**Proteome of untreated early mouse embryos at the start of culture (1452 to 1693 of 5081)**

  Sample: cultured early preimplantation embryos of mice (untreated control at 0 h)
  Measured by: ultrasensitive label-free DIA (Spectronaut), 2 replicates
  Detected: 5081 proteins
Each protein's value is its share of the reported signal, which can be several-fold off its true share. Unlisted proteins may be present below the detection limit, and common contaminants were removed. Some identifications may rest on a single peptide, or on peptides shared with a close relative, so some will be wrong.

rank	gene_name	description	share (ppm)	found_in
1452	Rap1gds1	Rap1 GTPase-GDP dissociation stimulator 1	65	2/2
1453	Vps33b	Vacuolar protein sorting-associated protein 33B	65	2/2
1454	Mat2a	S-adenosylmethionine synthase isoform type-2	65	2/2
1455	Gnb1	Guanine nucleotide-binding protein G(I)/G(S)/G(T) subunit beta-1	65	2/2
1456	Eif3i	Eukaryotic translation initiation factor 3 subunit I	65	2/2
1457	Ap2s1	AP-2 complex subunit sigma	65	2/2
1458	Vars1	Valine--tRNA ligase	65	2/2
1459	Mpst	3-mercaptopyruvate sulfurtransferase	64	2/2
1460	Las1l	Ribosomal biogenesis protein LAS1L	64	2/2
1461	Galk1	Galactokinase	64	2/2
1462	Hid1	Protein HID1	64	2/2
1463	Paip2b	Polyadenylate-binding protein-interacting protein 2B	64	2/2
1464	Pgm1	Phosphoglucomutase-1	64	2/2
1465	Snrpd2	Small nuclear ribonucleoprotein Sm D2	64	2/2
1466	Rras2	Ras-related protein R-Ras2	63	2/2
1467	Lactb	Serine beta-lactamase-like protein LACTB, mitochondrial	63	2/2
1468	Nup88	Nuclear pore complex protein Nup88	63	2/2
1469	Akt3	RAC-gamma serine/threonine-protein kinase	63	2/2
1470	Lactb2	Endoribonuclease LACTB2	63	2/2
1471	Itpa	Inosine triphosphate pyrophosphatase	63	2/2
1472	Rpl30	Large ribosomal subunit protein eL30	63	2/2
1473	Xrcc6	X-ray repair cross-complementing protein 6	63	2/2
1474	Focad	Focadhesin	63	2/2
1475	Chmp1a	Charged multivesicular body protein 1a	63	2/2
1476	Vil1	Villin-1	62	2/2
1477	Brpf1	Peregrin	62	2/2
1478	Tdrkh	Tudor and KH domain-containing protein	62	2/2
1479	Eif3h	Eukaryotic translation initiation factor 3 subunit H	62	2/2
1480	Nf2	Merlin	62	2/2
1481	Fbln1	Fibulin-1	62	2/2
1482	Sec16a	Protein transport protein Sec16A	62	2/2
1483	Dhrs1	Dehydrogenase/reductase SDR family member 1	62	2/2
1484	Nup133	Nuclear pore complex protein Nup133	62	2/2
1485	Tmem209	Transmembrane protein 209	62	2/2
1486	Ube2z	Ubiquitin-conjugating enzyme E2 Z	62	2/2
1487	Hnrnpf	Heterogeneous nuclear ribonucleoprotein F	62	2/2
1488	Ring1	E3 ubiquitin-protein ligase RING1	62	2/2
1489	Tm9sf2	Transmembrane 9 superfamily member 2	62	2/2
1490	Arpc2	Actin-related protein 2/3 complex subunit 2	62	2/2
1491	Psmd12	26S proteasome non-ATPase regulatory subunit 12	61	2/2
1492	Psmb7	Proteasome subunit beta type-7	61	2/2
1493	Septin7	Septin-7	61	2/2
1494	Hsdl1	Inactive hydroxysteroid dehydrogenase-like protein 1	61	2/2
1495	H2bc18	Histone H2B type 2-B	61	2/2
1496	Naa10	N-alpha-acetyltransferase 10	61	2/2
1497	Myo6	Unconventional myosin-VI	61	2/2
1498	Rnmt	mRNA cap guanine-N(7) methyltransferase	61	2/2
1499	Sec11a	Signal peptidase complex catalytic subunit SEC11A	61	2/2
1500	Dis3l2	DIS3-like exonuclease 2	61	2/2
1501	Psmd4	26S proteasome non-ATPase regulatory subunit 4	61	2/2
1502	Gak	Cyclin-G-associated kinase	61	2/2
1503	Ubxn1	UBX domain-containing protein 1	60	2/2
1504	Atp6v0a1	V-type proton ATPase 116 kDa subunit a 1	60	2/2
1505	Shmt2	Serine hydroxymethyltransferase, mitochondrial	60	2/2
1506	Ube2t	Ubiquitin-conjugating enzyme E2 T	60	2/2
1507	Apool	MICOS complex subunit Mic27	60	2/2
1508	Ndufa9	NADH dehydrogenase [ubiquinone] 1 alpha subcomplex subunit 9, mitochondrial	60	2/2
1509	Fam114a2	Protein FAM114A2	60	2/2
1510	Tollip	Toll-interacting protein	60	2/2
1511	Flii	Protein flightless-1 homolog	60	2/2
1512	Reep5	Receptor expression-enhancing protein 5	60	2/2
1513	Psmg2	Proteasome assembly chaperone 2	60	2/2
1514	Dnmt3a	DNA (cytosine-5)-methyltransferase 3A	60	2/2
1515	Znrd2	Protein ZNRD2	60	2/2
1516	Ube2o	(E3-independent) E2 ubiquitin-conjugating enzyme UBE2O	60	2/2
1517	Gpx4	Phospholipid hydroperoxide glutathione peroxidase GPX4	60	2/2
1518	Mia2	Melanoma inhibitory activity protein 2	60	2/2
1519	Lsm1	U6 snRNA-associated Sm-like protein LSm1	60	2/2
1520	Uqcc2	Ubiquinol-cytochrome c reductase complex assembly factor 2	60	2/2
1521	Samhd1	Deoxynucleoside triphosphate triphosphohydrolase SAMHD1	60	2/2
1522	Ccno	Cyclin-O	59	2/2
1523	Specc1l	Cytospin-A	59	2/2
1524	Dtymk	Thymidylate kinase	59	2/2
1525	Parp4	Protein mono-ADP-ribosyltransferase PARP4	59	2/2
1526	Igsf3	Immunoglobulin superfamily member 3	59	2/2
1527	Cnot3	CCR4-NOT transcription complex subunit 3	59	2/2
1528	Rps6ka3	Ribosomal protein S6 kinase alpha-3	59	2/2
1529	Rps24	Small ribosomal subunit protein eS24	59	2/2
1530	Farsa	Phenylalanine--tRNA ligase alpha subunit	59	2/2
1531	Sec62	Translocation protein SEC62	59	2/2
1532	Rpl10a	Large ribosomal subunit protein uL1	59	2/2
1533	Cks2	Cyclin-dependent kinases regulatory subunit 2	59	2/2
1534	Pold1	DNA polymerase delta catalytic subunit	59	2/2
1535	Oga	Protein O-GlcNAcase	58	2/2
1536	Hsd17b8	(3R)-3-hydroxyacyl-CoA dehydrogenase	58	2/2
1537	Stmn1	Stathmin	58	2/2
1538	Eif3f	Eukaryotic translation initiation factor 3 subunit F	58	2/2
1539	Dynlrb1	Dynein light chain roadblock-type 1	58	2/2
1540	Smc2	Structural maintenance of chromosomes protein 2	58	2/2
1541	Strap	Serine-threonine kinase receptor-associated protein	58	2/2
1542	Dnajc19	Mitochondrial import inner membrane translocase subunit TIM14	58	2/2
1543	Rexo2	Oligoribonuclease, mitochondrial	58	2/2
1544	Add1	Alpha-adducin	58	2/2
1545	Tecr	Very-long-chain enoyl-CoA reductase	58	2/2
1546	Rrm2	Ribonucleoside-diphosphate reductase subunit M2	58	2/2
1547	Ppme1	Protein phosphatase methylesterase 1	58	2/2
1548	Sorbs2	Sorbin and SH3 domain-containing protein 2	58	2/2
1549	Tbcc	Tubulin-specific chaperone C	58	2/2
1550	Rab5b	Ras-related protein Rab-5B	58	2/2
1551	Tmem11	Transmembrane protein 11, mitochondrial	58	2/2
1552	Cox7a2l	Cytochrome c oxidase subunit 7A2-like, mitochondrial	58	2/2
1553	Znf706	Zinc finger protein 706	57	2/2
1554	Dnmt3l	DNA (cytosine-5)-methyltransferase 3-like	57	2/2
1555	Magi1	Membrane-associated guanylate kinase, WW and PDZ domain-containing protein 1	57	2/2
1556	Rplp1	Large ribosomal subunit protein P1	57	2/2
1557	Nap1l1	Nucleosome assembly protein 1-like 1	57	2/2
1558	Mgst3	Glutathione S-transferase 3, mitochondrial	57	2/2
1559	Armc8	Armadillo repeat-containing protein 8	57	2/2
1560	Ufl1	E3 UFM1-protein ligase 1	57	2/2
1561	Adrm1	Proteasomal ubiquitin receptor ADRM1	57	2/2
1562	Idh3g	Isocitrate dehydrogenase [NAD] subunit gamma 1, mitochondrial	57	2/2
1563	Smarca2	SWI/SNF-related matrix-associated actin-dependent regulator of chromatin subfamily A member 2	57	2/2
1564	Ciao1	Probable cytosolic iron-sulfur protein assembly protein CIAO1	57	2/2
1565	Alg13	UDP-N-acetylglucosamine transferase subunit ALG13	56	2/2
1566	Cnot9	CCR4-NOT transcription complex subunit 9	56	2/2
1567	Kif18b	Kinesin-like protein KIF18B	56	2/2
1568	Bspry	B box and SPRY domain-containing protein	56	2/2
1569	Mrpl12	Large ribosomal subunit protein bL12m	56	2/2
1570	Pdp1	[Pyruvate dehydrogenase [acetyl-transferring]]-phosphatase 1, mitochondrial	56	2/2
1571	Actr1a	Alpha-centractin	56	2/2
1572	Rps28	Small ribosomal subunit protein eS28	56	2/2
1573	Wdr48	WD repeat-containing protein 48	56	2/2
1574	Arf6	ADP-ribosylation factor 6	56	2/2
1575	Vps13a	Intermembrane lipid transfer protein VPS13A	56	2/2
1576	Cad	Multifunctional protein CAD	56	2/2
1577	Men1	Menin	56	2/2
1578	Tardbp	TAR DNA-binding protein 43	56	2/2
1579	Lmna	Prelamin-A/C	56	2/2
1580	Pex6	Peroxisomal ATPase PEX6	56	2/2
1581	Cecr2	Chromatin remodeling regulator CECR2	56	2/2
1582	Cenpe	Centromere-associated protein E	56	2/2
1583	Psmd10	26S proteasome non-ATPase regulatory subunit 10	56	2/2
1584	Cbx2	Chromobox protein homolog 2	55	2/2
1585	Htt	Huntingtin	55	2/2
1586	Tmem70	Transmembrane protein 70, mitochondrial	55	2/2
1587	Nono	Non-POU domain-containing octamer-binding protein	55	2/2
1588	Rab38	Ras-related protein Rab-38	55	2/2
1589	Abcd3	ATP-binding cassette sub-family D member 3	55	2/2
1590	Spp2	Secreted phosphoprotein 24	55	1/2
1591	Tmem135	Transmembrane protein 135	55	2/2
1592	Mfn1	Mitofusin-1	55	2/2
1593	Septin2	Septin-2	55	2/2
1594	RtcA	RNA 3'-terminal phosphate cyclase	55	2/2
1595	Glod4	Glyoxalase domain-containing protein 4	55	2/2
1596	Fermt2	Fermitin family homolog 2	55	2/2
1597	Dynll1	Dynein light chain 1, cytoplasmic	55	2/2
1598	Spcs2	Signal peptidase complex subunit 2	55	2/2
1599	Ppm1h	Protein phosphatase 1H	55	2/2
1600	Stt3a	Dolichyl-diphosphooligosaccharide--protein glycosyltransferase subunit STT3A	54	2/2
1601	Ddah1	N(G),N(G)-dimethylarginine dimethylaminohydrolase 1	54	2/2
1602	Tnks1bp1	182 kDa tankyrase-1-binding protein	54	2/2
1603	Ppip5k2	Inositol hexakisphosphate and diphosphoinositol-pentakisphosphate kinase 2	54	2/2
1604	Lrpprc	Leucine-rich PPR motif-containing protein, mitochondrial	54	2/2
1605	Arl8b	ADP-ribosylation factor-like protein 8B	54	2/2
1606	Supv3l1	ATP-dependent RNA helicase SUPV3L1, mitochondrial	54	2/2
1607	Fbxo7	F-box only protein 7	54	2/2
1608	Atp6v1f	V-type proton ATPase subunit F	54	2/2
1609	Gale	UDP-glucose 4-epimerase	54	2/2
1610	Drg2	Developmentally-regulated GTP-binding protein 2	54	2/2
1611	Klhdc3	Kelch domain-containing protein 3	54	2/2
1612	Ogt	UDP-N-acetylglucosamine--peptide N-acetylglucosaminyltransferase 110 kDa subunit	54	2/2
1613	Nucb1	Nucleobindin-1	54	2/2
1614	Fam107b	Protein FAM107B	54	2/2
1615	Dsn1	Kinetochore-associated protein DSN1 homolog	54	2/2
1616	Ndufa8	NADH dehydrogenase [ubiquinone] 1 alpha subcomplex subunit 8	54	2/2
1617	Stxbp2	Syntaxin-binding protein 2	54	2/2
1618	Rpl39	Large ribosomal subunit protein eL39	54	2/2
1619	Dync1i2	Cytoplasmic dynein 1 intermediate chain 2	54	2/2
1620	Tacc1	Transforming acidic coiled-coil-containing protein 1	54	2/2
1621	Mtcl2	Microtubule cross-linking factor 2	54	2/2
1622	Srpk1	SRSF protein kinase 1	54	2/2
1623	Pex1	Peroxisomal ATPase PEX1	54	2/2
1624	Blvra	Biliverdin reductase A	53	2/2
1625	Trappc5	Trafficking protein particle complex subunit 5	53	2/2
1626	Slc30a3	Probable proton-coupled zinc antiporter SLC30A3	53	2/2
1627	Nudt14	Uridine diphosphate glucose pyrophosphatase NUDT14	53	2/2
1628	Smap2	Stromal membrane-associated protein 2	53	2/2
1629	Ddx21	Nucleolar RNA helicase 2	53	2/2
1630	Akt1	RAC-alpha serine/threonine-protein kinase	53	2/2
1631	Arfip1	Arfaptin-1	53	2/2
1632	Tm9sf3	Transmembrane 9 superfamily member 3	53	2/2
1633	Scamp3	Secretory carrier-associated membrane protein 3	53	2/2
1634	Eps8	Epidermal growth factor receptor kinase substrate 8	53	2/2
1635	Pi4k2a	Phosphatidylinositol 4-kinase type 2-alpha	53	2/2
1636	Thnsl1	Threonine synthase-like 1	53	2/2
1637	Wnk1	Serine/threonine-protein kinase WNK1	53	2/2
1638	Thumpd1	THUMP domain-containing protein 1	53	2/2
1639	Rpap3	RNA polymerase II-associated protein 3	53	2/2
1640	Ubap2	Ubiquitin-associated protein 2	53	2/2
1641	Pbdc1	Protein PBDC1	53	2/2
1642	Psmc3	26S proteasome regulatory subunit 6A	52	2/2
1643	Ubr3	E3 ubiquitin-protein ligase UBR3	52	2/2
1644	Ireb2	Iron-responsive element-binding protein 2	52	2/2
1645	Rbm18	Probable RNA-binding protein 18	52	2/2
1646	Gnb4	Guanine nucleotide-binding protein subunit beta-4	52	2/2
1647	Vma21	Vacuolar ATPase assembly integral membrane protein Vma21	52	2/2
1648	Trip6	Thyroid receptor-interacting protein 6	52	1/2
1649	Cnn3	Calponin-3	52	2/2
1650	Dicer1	Endoribonuclease Dicer	52	2/2
1651	Itga6	Integrin alpha-6	52	2/2
1652	Stxbp6	Syntaxin-binding protein 6	52	2/2
1653	Psmb8	Proteasome subunit beta type-8	52	2/2
1654	Dnajc8	DnaJ homolog subfamily C member 8	52	2/2
1655	Nolc1	Nucleolar and coiled-body phosphoprotein 1	52	2/2
1656	Xrn2	5'-3' exoribonuclease 2	52	2/2
1657	Ube2a	Ubiquitin-conjugating enzyme E2 A	52	2/2
1658	C2cd5	C2 domain-containing protein 5	52	2/2
1659	Rnf14	E3 ubiquitin-protein ligase RNF14	51	2/2
1660	Nfu1	NFU1 iron-sulfur cluster scaffold homolog, mitochondrial	51	2/2
1661	Sytl4	Synaptotagmin-like protein 4	51	2/2
1662	Pak1	Serine/threonine-protein kinase PAK 1	51	2/2
1663	Cpsf1	Cleavage and polyadenylation specificity factor subunit 1	51	2/2
1664	U2af1	Splicing factor U2AF 35 kDa subunit	51	2/2
1665	Hnrnpd	Heterogeneous nuclear ribonucleoprotein D0	51	2/2
1666	Ndc1	Nucleoporin NDC1	51	2/2
1667	Snrpg	Small nuclear ribonucleoprotein G	51	2/2
1668	Pole4	DNA polymerase epsilon subunit 4	51	2/2
1669	Ranbp9	Ran-binding protein 9	51	2/2
1670	Hspa1l	Heat shock 70 kDa protein 1-like	51	2/2
1671	Inha	Inhibin alpha chain	50	2/2
1672	Ndufb5	NADH dehydrogenase [ubiquinone] 1 beta subcomplex subunit 5, mitochondrial	50	2/2
1673	Gpx3	Glutathione peroxidase 3	50	2/2
1674	Ndufb4	NADH dehydrogenase [ubiquinone] 1 beta subcomplex subunit 4	50	2/2
1675	Oxsr1	Serine/threonine-protein kinase OSR1	50	2/2
1676	Scamp1	Secretory carrier-associated membrane protein 1	50	2/2
1677	Faf1	FAS-associated factor 1	50	2/2
1678	Entpd1	Ectonucleoside triphosphate diphosphohydrolase 1	50	2/2
1679	Vamp8	Vesicle-associated membrane protein 8	50	2/2
1680	Ciao2b	Cytosolic iron-sulfur assembly component 2B	50	2/2
1681	Osbpl9	Oxysterol-binding protein-related protein 9	50	2/2
1682	Calu	Calumenin	50	2/2
1683	Rer1	Protein RER1	50	2/2
1684	Pgrmc1	Membrane-associated progesterone receptor component 1	50	2/2
1685	Galnt12	Polypeptide N-acetylgalactosaminyltransferase 12	50	2/2
1686	Rims3	Regulating synaptic membrane exocytosis protein 3	50	2/2
1687	Surf4	Surfeit locus protein 4	50	2/2
1688	Abcb6	ATP-binding cassette sub-family B member 6	50	2/2
1689	Tmem168	Transmembrane protein 168	50	2/2
1690	Nopchap1	NOP protein chaperone 1	50	2/2
1691	Glo1	Lactoylglutathione lyase	50	2/2
1692	Acsf2	Medium-chain acyl-CoA ligase ACSF2, mitochondrial	49	2/2
1693	Ndufb8	NADH dehydrogenase [ubiquinone] 1 beta subcomplex subunit 8, mitochondrial	49	2/2